== Protein content of adult Drosophila melanogaster testes carrying a control germline RNAi construct [1-257 of 5666] ==

Testes were dissected from young adult fruit fly males that carry the Bam-Gal4 driver, which switches on UAS transgenes in the male germline, crossed to the empty-background line of the VDRC KK RNAi collection. This is the baseline for germline knockdowns of genes needed to build the motile sperm flagellum. Whole testes were digested and measured by label-free mass spectrometry.

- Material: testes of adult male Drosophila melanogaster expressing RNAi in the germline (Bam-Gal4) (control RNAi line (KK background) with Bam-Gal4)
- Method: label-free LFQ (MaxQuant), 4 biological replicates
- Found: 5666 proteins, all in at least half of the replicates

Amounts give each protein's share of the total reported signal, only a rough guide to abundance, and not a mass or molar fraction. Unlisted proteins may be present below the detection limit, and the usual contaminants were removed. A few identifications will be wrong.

1. Hsc70-4, Heat shock 70 kDa protein cognate 4 [P11147] [2.9%]
2. Hsp83, Heat shock protein 83 [P02828] [2.2%]
3. betaTub85D, Tubulin beta-2 chain [P61857] [2%]
4. GstS1, Glutathione S-transferase S1 [P41043] [2%]
5. alphaTub84B, Tubulin alpha-1 chain [P06603] [2%]
6. Hsp60C, 60 kDa heat shock protein homolog 2, mitochondrial [Q9VMN5] [1.9%]
7. pAbp, Polyadenylate-binding protein [P21187] [1.6%]
8. eEF1alpha1, Elongation factor 1-alpha 1 [P08736] [1.5%]
9. anon-WO0140519.48, 10 kDa heat shock protein, mitochondrial [Q9VFN5] [1.3%]
10. Hsp60A, Heat shock protein 60A [O02649] [1.2%]
11. Act5C, Actin-5C [P10987] [1.1%]
12. Hsp27, Heat shock protein 27 [P02518] [0.91%]
13. Hsp26, Heat shock protein 26 [P02517] [0.89%]
14. Prx6c, 1-Cys peroxiredoxin [Q7JX87] [0.85%]
15. TER94, vesicle-fusing ATPase [A0A0B4LFZ4] [0.77%]
16. Hsc70-5, Heat shock 70 kDa protein cognate 5 [P29845] [0.77%]
17. RpL4, Large ribosomal subunit protein uL4 [P09180] [0.76%]
18. Argk1, Arginine kinase 1 [P48610] [0.65%]
19. Mhc, Myosin heavy chain, muscle [P05661] [0.61%]
20. scpr-A, Venom allergen-1 [Q9VGQ3] [0.6%]
21. S-Lap7, Cytosol aminopeptidase [Q500X4] [0.55%]
22. Hsp110, Hsc70Cb, isoform A [Q9VUC1] [0.54%]
23. loopin-1, Cytosol aminopeptidase [Q7K2S9] [0.54%]
24. RpS15, 40S ribosomal protein S15 [Q7JZW2] [0.53%]
25. Hsp23, Heat shock protein 23 [P02516] [0.47%]
26. Hsp68, Heat shock protein 68 [O97125] [0.45%]
27. eEF2, Eukaryotic translation elongation factor 2 [P13060] [0.44%]
28. S-Lap1, Cytosol aminopeptidase [Q9VSM6] [0.41%]
29. blw, ATP synthase subunit alpha, mitochondrial [P35381] [0.4%]
30. Argk3, arginine kinase [Q9VF23] [0.39%]
31. Dmel\CG7768, Peptidyl-prolyl cis-trans isomerase [Q7K2I4] [0.39%]
32. Sordl, Uncharacterized protein, isoform C [Q9VDQ9] [0.39%]
33. exu, Maternal protein exuperantia [P28750] [0.38%]
34. mil, AT14585p [Q9VAZ1] [0.36%]
35. Hsp60B, 60 kDa heat shock protein homolog 1, mitochondrial [Q9VPS5] [0.35%]
36. Uch, Ubiquitin carboxyl-terminal hydrolase [P35122] [0.34%]
37. Ald1, Fructose-bisphosphate aldolase [P07764] [0.34%]
38. RpS8, Small ribosomal subunit protein eS8 [Q8MLY8] [0.34%]
39. Stip1, Stress-induced-phosphoprotein 1 [Q9VPN5] [0.33%]
40. 14-3-3epsilon, 14-3-3 protein epsilon [P92177] [0.33%]
41. ERp60, Protein disulfide-isomerase [Q3YMU0] [0.33%]
42. HIP-R/HIP, Hsc70-interacting protein 2 [Q86DS1] [0.32%]
43. UQCR-C2, AT02348p [Q9VV75] [0.32%]
44. ATPsynbeta, ATP synthase subunit beta, mitochondrial [Q05825] [0.3%]
45. RpS27A, Ubiquitin-ribosomal protein eS31 fusion protein [P15357] [0.3%]
46. mAcon2, Aconitate hydratase, mitochondrial [Q8T4D6] [0.3%]
47. lost, LD30155p [Q9VN21] [0.28%]
48. tsr, Cofilin/actin-depolymerizing factor homolog [P45594] [0.27%]
49. Cam, Calmodulin [P62152] [0.26%]
50. sm, Smooth, isoform T [A0A0B4K7I2] [0.25%]
51. porin, Voltage-dependent anion-selective channel [Q94920] [0.25%]
52. apolpp, Apolipophorins [Q9V496] [0.24%]
53. RpL7, Large ribosomal subunit protein uL30 [P32100] [0.24%]
54. Hsc70-3, Endoplasmic reticulum chaperone BiP [P29844] [0.24%]
55. Calr, Calreticulin [P29413] [0.24%]
56. RpL21, Large ribosomal subunit protein eL21 [Q9V9M7] [0.23%]
57. Ar1, Aldo-keto reductase 1B [M9PF61] [0.23%]
58. S-Lap3, Cytosol aminopeptidase [Q961W5] [0.23%]
59. RpS6, Small ribosomal subunit protein eS6 [P29327] [0.23%]
60. RpL23A, FI01658p [Q9W0A8] [0.23%]
61. trol, Terribly reduced optic lobes, isoform AT [Q9W4Y3] [0.23%]
62. RpL8, Large ribosomal subunit protein uL2 [Q9V3G1] [0.22%]
63. ATPsynbetaL, ATP synthase subunit beta [Q8T4C4] [0.22%]
64. Pdi, Protein disulfide-isomerase [P54399] [0.22%]
65. RpL14, Large ribosomal subunit protein eL14 [P55841] [0.22%]
66. RpS18, Small ribosomal subunit protein uS13 [P41094] [0.22%]
67. Syp, Syncrip, isoform D [Q9VDI8] [0.22%]
68. RpL13, Large ribosomal subunit protein eL13 [P41126] [0.22%]
69. RpS9, Small ribosomal subunit protein uS4 [P55935] [0.21%]
70. Idh, Isocitrate dehydrogenase [B7Z0E0] [0.21%]
71. sta, Small ribosomal subunit protein uS2 [P38979] [0.21%]
72. Dmel\CG5089, GH06435p [Q8T0U2] [0.21%]
73. Aldh, aldehyde dehydrogenase (NAD(+)) [Q9VLC5] [0.21%]
74. yps, LD37574p [Q95RE4] [0.2%]
75. Dmel\CG5217, AT22194p [Q9VDY4] [0.2%]
76. Dpy-30L2, Protein dpy-30 homolog [Q9VZJ1] [0.2%]
77. S-Lap4, Cytosol aminopeptidase [Q95R35] [0.2%]
78. RpL28, Large ribosomal subunit protein eL28 [Q9VZS5] [0.2%]
79. fabp, Fatty acid-binding protein, muscle [Q9VGM2] [0.2%]
80. bb8, Glutamate dehydrogenase [Q9VCN3] [0.19%]
81. RpL3, Large ribosomal subunit protein uL3 [O16797] [0.19%]
82. bs30c03.y1, FI13205p [Q9VQS0] [0.19%]
83. scpr-C, Venom allergen-1 [Q8T3W8] [0.19%]
84. Droj2, DnaJ-like-2, isoform A [Q9VFV9] [0.19%]
85. RpS13, Small ribosomal subunit protein uS15 [Q03334] [0.19%]
86. RpL6, Large ribosomal subunit protein eL6 [Q9V9W3] [0.18%]
87. eIF4A, Eukaryotic initiation factor 4A [Q02748] [0.18%]
88. RpS11, Small ribosomal subunit protein uS17 [Q0E9B6] [0.18%]
89. RpL7A, Large ribosomal subunit protein eL8 [P46223] [0.18%]
90. Obp99a, General odorant-binding protein 99a [Q9VAJ4] [0.18%]
91. RpS3A, Small ribosomal subunit protein eS1 [P55830] [0.18%]
92. Gp93, Heat shock protein 83 [Q9VAY2] [0.18%]
93. COX5A, Cytochrome c oxidase subunit 5A, mitochondrial [Q94514] [0.18%]
94. Tkt, transketolase [Q9VHN7] [0.18%]
95. RpS14b/RpS14a, Small ribosomal subunit protein uS11B [C0HKA1] [0.18%]
96. rin, AT27578p [Q9VFT4] [0.18%]
97. RpS3, Small ribosomal subunit protein uS3 [Q06559] [0.17%]
98. ocn, Sex-regulated protein janus-B [Q9Y170] [0.17%]
99. RpS4, Small ribosomal subunit protein eS4 [P41042] [0.17%]
100. Fer2LCH, Ferritin light chain [Q9VA83] [0.17%]
101. Fbp1, Fat-body protein 1 [Q04691] [0.17%]
102. RpS16, Small ribosomal subunit protein uS9 [Q9W237] [0.17%]
103. RpL17, Large ribosomal subunit protein uL22 [Q9W3W8] [0.16%]
104. Dmel\CG2852, Peptidyl-prolyl cis-trans isomerase [Q9W227] [0.16%]
105. RpL10, Large ribosomal subunit protein uL16 [O61231] [0.16%]
106. Mdh2, Malate dehydrogenase, mitochondrial [Q9VEB1] [0.16%]
107. anon-WO0153538.36, GM14349p [Q9VAC1] [0.16%]
108. DppIII, Dipeptidyl peptidase 3 [Q9VHR8] [0.16%]
109. S-Lap2, Cytosol aminopeptidase [Q9VSM7] [0.16%]
110. RpL19, Large ribosomal subunit protein eL19 [P36241] [0.15%]
111. RpS7, Small ribosomal subunit protein eS7 [Q9VA91] [0.15%]
112. zip, Zipper, isoform C [Q59E58] [0.15%]
113. RpL18A, Large ribosomal subunit protein eL20 [P41093] [0.15%]
114. CCT6, Chaperonin containing TCP1 subunit 6 [Q9VXQ5] [0.15%]
115. UQCR-C1, Mitochondrial-processing peptidase subunit beta [Q9VFF0] [0.15%]
116. Inos, Inositol-3-phosphate synthase [O97477] [0.15%]
117. RpL32, Large ribosomal subunit protein eL32 [P04359] [0.15%]
118. Trap1, Heat shock protein 75 kDa, mitochondrial [A1Z6L9] [0.15%]
119. RpL26, GEO07453p1 [Q9VVU2] [0.15%]
120. nudC, Nuclear migration protein nudC [Q9VVA6] [0.15%]
121. Hrb98DE, Heterogeneous nuclear ribonucleoprotein A1 [P07909] [0.15%]
122. cPges, Cytosolic Prostaglandin E synthase [Q9VH95] [0.15%]
123. RpL27A, Large ribosomal subunit protein uL15 [P41092] [0.14%]
124. Eno, Enolase [P15007] [0.14%]
125. Jhbp5, Juvenile hormone binding protein 5, isoform A [Q9VEZ6] [0.14%]
126. NEST:bs09g01, AT27831p [Q8I0F1] [0.14%]
127. RpS24, 40S ribosomal protein S24 [Q9W229] [0.14%]
128. Dmel\CG30376, AT13886p [Q7JQU6] [0.14%]
129. Ant2, ADP/ATP translocase [O62526] [0.14%]
130. pont, RuvB-like helicase 1 [Q9VH07] [0.14%]
131. Dmel\CG11267, 10 kDa heat shock protein, mitochondrial [Q9VU35] [0.13%]
132. Fkbp59, FK506-binding protein 59 [Q9VL78] [0.13%]
133. RpL35A, Large ribosomal subunit protein eL33 [Q9VNB9] [0.13%]
134. RpS17, Small ribosomal subunit protein eS17 [P17704] [0.13%]
135. Trxr1, Thioredoxin reductase 1, mitochondrial [P91938] [0.13%]
136. Prosalpha6, Proteasome subunit alpha type-1 [P12881] [0.13%]
137. Dmel\CG6180, GH25425p [Q9VK60] [0.13%]
138. cib, Ciboulot, isoform A [O97428] [0.13%]
139. Echs1, Probable enoyl-CoA hydratase, mitochondrial [Q7JR58] [0.13%]
140. Cat, Catalase [P17336] [0.13%]
141. CatB, CG9314 protein [Q9VLI6] [0.13%]
142. Psa, Puromycin-sensitive aminopeptidase [Q8IRH1] [0.13%]
143. RpL13A, Large ribosomal subunit protein uL13 [Q9VNE9] [0.13%]
144. His2B, Histone H2B [P02283] [0.13%]
145. Slmap, Sarcolemmal membrane-associated protein [Q9W5R5] [0.12%]
146. Ubqn, Ubiquilin-like protein [Q9VWD9] [0.12%]
147. Rpt5, 26S proteasome regulatory complex subunit p50 [Q9V3V6] [0.12%]
148. RpLP0, Large ribosomal subunit protein uL10 [P19889] [0.12%]
149. CCT2, T-complex protein 1 subunit beta [Q9W392] [0.12%]
150. bic, Transcription factor BTF3 [Q7KM15] [0.12%]
151. Jupiter, Microtubule-associated protein Jupiter [Q9I7K0] [0.12%]
152. RpS19b, Small ribosomal subunit protein eS19B [Q7KS38] [0.12%]
153. RpL36, Large ribosomal subunit protein eL36 [P49630] [0.12%]
154. Tsf1, Transferrin [Q9VWV6] [0.12%]
155. Men, Malic enzyme [Q9VG31] [0.12%]
156. Uba1, E1 ubiquitin-activating enzyme [Q8T0L3] [0.12%]
157. RpL23, Large ribosomal subunit protein uL14 [P48159] [0.12%]
158. Cnx14D, Calnexin 14D [Q9VXF6] [0.12%]
159. Dmel\CG5355, Prolyl endopeptidase [Q9VKW5] [0.11%]
160. RpS2, Small ribosomal subunit protein uS5 [P31009] [0.11%]
161. glob1, GEO09476p1 [Q9VF15] [0.11%]
162. Cyt-c-d, Cytochrome c-1 [P04657] [0.11%]
163. RpS10b, Small ribosomal subunit protein eS10B [Q9VWG3] [0.11%]
164. RpS23, Small ribosomal subunit protein uS12 [Q8T3U2] [0.11%]
165. Act57B, Actin-57B [P53501] [0.11%]
166. Nurf-38, Inorganic pyrophosphatase [O77460] [0.11%]
167. fest, FI19908p1 [A1ZBJ8] [0.11%]
168. Tudor-SN, Staphylococcal nuclease domain-containing protein 1 [Q9W0S7] [0.11%]
169. Glt, Glutactin [P33438] [0.11%]
170. eEF1beta, Probable elongation factor 1-beta [O96827] [0.11%]
171. Dmel\CG1324, GH11587p [Q9VRB7] [0.11%]
172. CCT8, T-complex protein 1 subunit theta [Q7K3J0] [0.11%]
173. S-Lap5, Cytosol aminopeptidase [A1Z9G3] [0.1%]
174. RpL11, Large ribosomal subunit protein uL5 [P46222] [0.1%]
175. RpL18, Large ribosomal subunit protein eL18 [Q9VS34] [0.1%]
176. alpha-Spec, Spectrin alpha chain [P13395] [0.1%]
177. RpL27, 60S ribosomal protein L27 [Q9VBN5] [0.1%]
178. Gapdh2, Glyceraldehyde-3-phosphate dehydrogenase 2 [P07487] [0.1%]
179. Gdi, Rab GDP dissociation inhibitor [Q9VLB7] [0.1%]
180. RpL34b, Large ribosomal subunit protein eL34 [Q9VHE5] [0.1%]
181. CCT5, T-complex protein 1 subunit epsilon [Q7KKI0] [0.1%]
182. Porin2, GH26960p [Q9VKP2] [0.1%]
183. RpL5, Large ribosomal subunit protein uL18 [Q9W5R8] [0.1%]
184. awd, Nucleoside diphosphate kinase [P08879] [0.1%]
185. skap, Succinyl-CoA ligase subunit beta [A0A126GUR6] [0.1%]
186. poe, Protein purity of essence [Q9VLT5] [0.1%]
187. Pyk, Pyruvate kinase [O62619] [0.099%]
188. Dmel\CG3982, Uncharacterized protein [Q9VSY3] [0.099%]
189. RpL9, Large ribosomal subunit protein uL6 [P50882] [0.099%]
190. Mtpalpha, Trifunctional enzyme subunit alpha, mitochondrial [Q8IPE8] [0.099%]
191. RpLP1, Large ribosomal subunit protein P1 [P08570] [0.098%]
192. regucalcin, Regucalcin [Q9VYR1] [0.097%]
193. betaTub56D, Tubulin beta-1 chain [Q24560] [0.097%]
194. Hsc70-1, Heat shock 70 kDa protein cognate 1 [P29843] [0.097%]
195. RpS25, Small ribosomal subunit protein eS25 [P48588] [0.096%]
196. CCT4, T-complex protein 1 subunit delta [Q9VK69] [0.096%]
197. RpL15, Large ribosomal subunit protein eL15 [O17445] [0.096%]
198. bol, Protein boule [Q24207] [0.096%]
199. bel, ATP-dependent RNA helicase bel [Q9VHP0] [0.096%]
200. DnaJ-1, DnaJ protein homolog 1 [Q24133] [0.095%]
201. Prosalpha1, Proteasome subunit alpha type-6 [Q9XZJ4] [0.095%]
202. RpS19a, Small ribosomal subunit protein eS19A [P39018] [0.095%]
203. Rack1, Small ribosomal subunit protein RACK1 [O18640] [0.094%]
204. Vha26, V-type proton ATPase subunit E [P54611] [0.094%]
205. Acp36DE, Accessory gland protein Acp36DE [Q9V3R1] [0.094%]
206. CCT1, T-complex protein 1 subunit alpha [P12613] [0.093%]
207. Rpn1, 26S proteasome non-ATPase regulatory subunit 2 [Q9VW54] [0.092%]
208. Fmr1, Fragile X messenger ribonucleoprotein 1 homolog [Q9NFU0] [0.092%]
209. Vha55, V-type proton ATPase subunit B [P31409] [0.092%]
210. p47, GH01724p [Q7K3Z3] [0.091%]
211. eEF1gamma, Elongation factor 1-gamma [Q9NJH0] [0.091%]
212. Adh, Alcohol dehydrogenase [P00334] [0.091%]
213. Mppa, Mitochondrial-processing peptidase subunit alpha [Q7K3W2] [0.09%]
214. GstD1, Glutathione S-transferase D1 [P20432] [0.09%]
215. RpL30, Large ribosomal subunit protein eL30 [Q9VJ19] [0.089%]
216. mAcon1, Aconitate hydratase, mitochondrial [Q9VIE8] [0.089%]
217. Cyp1, Peptidyl-prolyl cis-trans isomerase [P25007] [0.089%]
218. chic, Profilin [P25843] [0.089%]
219. RpS20, Small ribosomal subunit protein uS10 [P55828] [0.087%]
220. Gdh, Glutamate dehydrogenase, mitochondrial [P54385] [0.087%]
221. Phb2, Prohibitin [A8DYI6] [0.087%]
222. eEF5, Eukaryotic translation initiation factor 5A [Q9GU68] [0.087%]
223. CCT7, T-complex protein 1 subunit eta [Q9VHL2] [0.087%]
224. RpL31, Large ribosomal subunit protein eL31 [Q9V597] [0.086%]
225. Chd64, Transgelin [Q9VZI1] [0.086%]
226. Fum2, fumarate hydratase [Q9W3X5] [0.085%]
227. rept, RuvB-like helicase 2 [Q9V3K3] [0.085%]
228. blanks, Blanks [Q9VRL8] [0.085%]
229. S-Lap8, Cytosol aminopeptidase [Q7K5K9] [0.084%]
230. mahe, RNA helicase [Q9W3M7] [0.083%]
231. Fum3, fumarate hydratase [Q9VTI5] [0.082%]
232. eIF4G2, Eukaryotic translation initiation factor 4G2, isoform A [Q9VCH1] [0.082%]
233. Pep, Zinc finger protein on ecdysone puffs [P41073] [0.082%]
234. RpS28b, Small ribosomal subunit protein eS28 [Q9W334] [0.082%]
235. Cand1, Cullin-associated NEDD8-dissociated protein 1 [Q9VKY2] [0.082%]
236. Prm, Paramyosin, long form [P35415] [0.081%]
237. Pect, ethanolamine-phosphate cytidylyltransferase [Q8IP80] [0.081%]
238. His4, Histone H4 [P84040] [0.081%]
239. Hsc70-2, Heat shock 70 kDa protein cognate 2 [P11146] [0.081%]
240. alphaTub85E, Tubulin alpha-2 chain [P06604] [0.081%]
241. Vha68-2, V-type proton ATPase catalytic subunit A isoform 2 [Q27331] [0.081%]
242. heph, Hephaestus, isoform B [Q8WR53] [0.08%]
243. anon-WO0140519.212, GH14048p [Q9VE97] [0.08%]
244. Rpn13, Proteasomal ubiquitin receptor ADRM1 homolog [Q7K2G1] [0.08%]
245. Sod1, Superoxide dismutase [Cu-Zn] [P61851] [0.079%]
246. Ran, GTP-binding nuclear protein Ran [Q9VZ23] [0.079%]
247. Dmel\CG14540, Protein tweety homolog [Q9VBJ6] [0.079%]
248. RpS26, Small ribosomal subunit protein eS26 [P13008] [0.079%]
249. Pgi, Glucose-6-phosphate isomerase [P52029] [0.078%]
250. Pof, Protein painting of fourth [Q9W123] [0.077%]
251. ATPsynO, ATP synthase subunit O, mitochondrial [Q24439] [0.077%]
252. Rpt2, 26S proteasome regulatory subunit 4 [P48601] [0.077%]
253. Acaa, HL08109p [Q9VL70] [0.077%]
254. RpL24, Large ribosomal subunit protein eL24 [Q9VJY6] [0.077%]
255. scu, 3-hydroxyacyl-CoA dehydrogenase type-2 [O18404] [0.077%]
256. Fer1HCH, Ferritin heavy chain [Q7KRU8] [0.076%]
257. CCT3, T-complex protein 1 subunit gamma [P48605] [0.076%]

Molecular chaperones lead the list, among them Hsc70-4, Hsp83, the mitochondrial Hsp60 paralogues and small heat shock proteins, together with the alpha and beta tubulins that build sperm axonemes. Sperm leucyl aminopeptidases (S-Lap1, S-Lap7, loopin-1) are also highly ranked. Muscle myosin and arginine kinase most likely come from the muscle sheath that surrounds the testis.